**Cer 18:1;O2/26:0**

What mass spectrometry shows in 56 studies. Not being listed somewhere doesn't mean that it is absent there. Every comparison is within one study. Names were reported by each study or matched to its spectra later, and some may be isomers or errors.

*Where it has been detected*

- blood plasma (Homo sapiens); 8 studies
- liver (Mus musculus); 6 studies
- blood plasma (Mus musculus); 3 studies
- Th17 cells (Homo sapiens); 2 studies
- A549 cells (Homo sapiens); 2 studies
- MIA PaCa-2 cells (Homo sapiens); 2 studies
- ear skin (Mus musculus); 2 studies
- basal ganglia (Mus musculus); 2 studies
- cerebellum (Mus musculus); 2 studies
- cerebral cortex (Mus musculus); 2 studies
- hippocampus (Mus musculus); 2 studies
- hypothalamus (Mus musculus); 2 studies
- medulla (Mus musculus); 2 studies
- midbrain (Mus musculus); 2 studies
- olfactory bulb (Mus musculus); 2 studies
- pons (Mus musculus); 2 studies
- thalamus (Mus musculus); 2 studies
- liver tumor (Mus musculus); 2 studies
- lung (Mus musculus); 2 studies
- Abram cells (Canis lupus familiaris); 1 study
- Angus cells (Canis lupus familiaris); 1 study
- Bliley cells (Canis lupus familiaris); 1 study
- C2 cells (Canis lupus familiaris); 1 study
- CMT12 cells (Canis lupus familiaris); 1 study
- CMT27 cells (Canis lupus familiaris); 1 study
- CTAC cells (Canis lupus familiaris); 1 study
- D17 cells (Canis lupus familiaris); 1 study
- Den-HSA cells (Canis lupus familiaris); 1 study
- Gracie cells (Canis lupus familiaris); 1 study
- Kinsey cells (Canis lupus familiaris); 1 study
- OS24 cells (Canis lupus familiaris); 1 study
- OSA8 cells (Canis lupus familiaris); 1 study
- Tyler1 cells (Canis lupus familiaris); 1 study
- skeletal muscle (Danio rerio); 1 study
- HEK293 cells (Homo sapiens); 1 study
- dried blood spots (Homo sapiens); 1 study
- blood serum (Homo sapiens); 1 study
- liver (Homo sapiens); 1 study
- urine (Homo sapiens); 1 study
- dermal fibroblasts (Homo sapiens); 1 study
- subcutaneous adipose tissue (Homo sapiens); 1 study
- visceral adipose tissue (Homo sapiens); 1 study
- esophagus (Homo sapiens); 1 study
- bone (Homo sapiens); 1 study
- intestinal lumen (Homo sapiens); 1 study
- stool (Homo sapiens); 1 study
- A549 cells (Homo sapiens with Rickettsia parkeri); 1 study
- HCT116 spheroids (Homo sapiens); 1 study
- HT-29 spheroids (Homo sapiens); 1 study
- Huh7 cells (Homo sapiens); 1 study
- aortic valve (Homo sapiens); 1 study
- MCF-7 cells (Homo sapiens); 1 study
- T-47D cells (Homo sapiens); 1 study
- feces (Homo sapiens); 1 study
- PANC-1 cells (Homo sapiens); 1 study
- RCC4 cells (Homo sapiens); 1 study
- HT-1080 cells (Homo sapiens); 1 study
- brain (Mesocricetus auratus); 1 study
- adrenal gland (Mus musculus); 1 study
- brown adipose tissue (Mus musculus); 1 study
- eye (Mus musculus); 1 study
- feces (Mus musculus); 1 study
- skeletal muscle (Mus musculus); 1 study
- heart (Mus musculus); 1 study
- RAW264.7 cells (Mus musculus); 1 study
- blood serum (Mus musculus); 1 study
- lung (Mus musculus with Mycobacterium tuberculosis); 1 study
- paw skin (Mus musculus); 1 study
- heart ventricle (Mus musculus); 1 study
- white adipose tissue (Myotis lucifugus); 1 study
- blood serum (Rattus norvegicus); 1 study
- blood plasma (Rattus norvegicus); 1 study
- heart (Rattus norvegicus); 1 study
- kidney (Rattus norvegicus); 1 study
- liver (Rattus norvegicus); 1 study

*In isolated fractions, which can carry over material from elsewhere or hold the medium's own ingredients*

- skeletal muscle, mitochondria (Homo sapiens); 1 study
- SH-SY5Y cells, endolysosomes (Homo sapiens); 1 study
- U2OS cells, mitochondria (Homo sapiens); 1 study
- U2OS cells, SMA-solubilized mitochondrial membranes (Homo sapiens); 1 study
- RAW264.7 cells, dense microsomes (Mus musculus); 1 study
- RAW264.7 cells, mitochondria (Mus musculus); 1 study
- RAW264.7 cells, nucleus (Mus musculus); 1 study
- RAW264.7 cells, plasma membrane (Mus musculus); 1 study
- heart, mitochondria (Mus musculus); 1 study
- kidney cortex, mitochondria (Rattus norvegicus); 1 study

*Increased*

- fibrotic vs mildly diseased section, in tricuspid aortic valve tissue from female patients with fibro-calcific aortic valve disease: 3.6-fold (n=6)
- calcific vs mildly diseased section, in tricuspid aortic valve tissue from female patients with fibro-calcific aortic valve disease: 4.1-fold (n=6)
- calcific vs mildly diseased section, in tricuspid aortic valve tissue from male patients with fibro-calcific aortic valve disease: 1.5-fold (n=8)
- high-fat diet vs chow diet, both with plain water, in serum of adult male C57BL/6 mice: 1.9-fold (n=11)
- TLR4 ligand (48 h) vs untreated, in MyD88 knockout, in bone marrow-derived macrophages from C57BL/6J mice: 4.7-fold (n=4)
- TLR4 ligand vs untreated, in bone marrow-derived macrophages from C57BL/6J mice, wild-type: quantified only in TLR4 (n=4)
- cerulenin (IC50, 48 h) vs control, in human HCT 116 colorectal cancer spheroids: 2.1-fold (n=5)
- tumor vs adjacent liver, high fat diet with diethylnitrosamine, in hepatocellular carcinoma tumor tissue of adult male C57BL/6N mice vs liver of adult male C57BL/6N mice: 4.6-fold (n=4)
- palbociclib (200 nM, 7 days) vs DMSO, in human MCF-7 breast cancer cells: 1.7-fold (n=4)

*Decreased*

- NRF2 Neh4,5 mutant vs luciferase construct, both with doxycycline, in human A549 lung cancer cells with doxycycline-inducible NRF2 shRNA and rescue construct: 1.5-fold (n=4)
- Spade vs wild type at 10 weeks, in ear skin of mice at 10 weeks of age: 1.8-fold (n=3)
- esophageal adenocarcinoma vs healthy normal esophagus, in esophageal biopsy tissue from patients: 2.3-fold (n=10)
- LPS (5 h) vs vehicle, in liver of pregnant mice at gestational day 17: 1.6-fold (n=7)